Xenopus tropicalis Translationally-controlled tumor protein homolog (tpt1)

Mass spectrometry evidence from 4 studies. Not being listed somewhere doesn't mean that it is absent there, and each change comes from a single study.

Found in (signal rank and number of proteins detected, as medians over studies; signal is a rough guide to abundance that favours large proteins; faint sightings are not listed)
  toe tip | #170 of 2300 (1 study)
  embryo | #180 of 1900 (1 study)
  back skin | #230 of 2100 (1 study)
  toe tip with claw | #240 of 2100 (1 study)
  stratum corneum | #120 of 290 (1 study)

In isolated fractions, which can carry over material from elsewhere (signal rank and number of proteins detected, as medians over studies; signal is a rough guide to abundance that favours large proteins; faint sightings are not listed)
  skin, stratum corneum | #350 of 1200 (1 study)